GOLD domain-containing protein (tmed-10), Caenorhabditis elegans

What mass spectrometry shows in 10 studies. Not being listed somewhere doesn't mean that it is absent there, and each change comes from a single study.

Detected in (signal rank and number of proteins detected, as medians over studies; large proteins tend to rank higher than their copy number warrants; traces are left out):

young adult; no. 650 of 4900 (1 study)
whole animal; no. 920 of 5500 (2 studies, 910 to 920)
intestine; no. 800 of 2100 (1 study)
adult worm; no. 810 of 2100 (1 study)
gonad; no. 1200 of 2500 (1 study)
whole organism; no. 1700 of 4300 (4 studies, 840 to 2000)

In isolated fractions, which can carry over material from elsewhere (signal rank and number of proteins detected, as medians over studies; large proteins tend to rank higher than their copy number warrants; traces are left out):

whole animal, polysomes; no. 580 of 2900 (1 study)

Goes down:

day 6 vs day 0, wild type — insoluble protein aggregates from Caenorhabditis elegans — 1.8-fold (n=3)

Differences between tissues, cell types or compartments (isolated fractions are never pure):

gonad vs intestine, single-worm tissue — Caenorhabditis elegans — 2.8-fold lower (n=6)
gonad vs intestine, tissue pooled from five worms — Caenorhabditis elegans — 2.7-fold lower (n=4)
gonad vs intestine — Caenorhabditis elegans — 3.1-fold lower (n=3)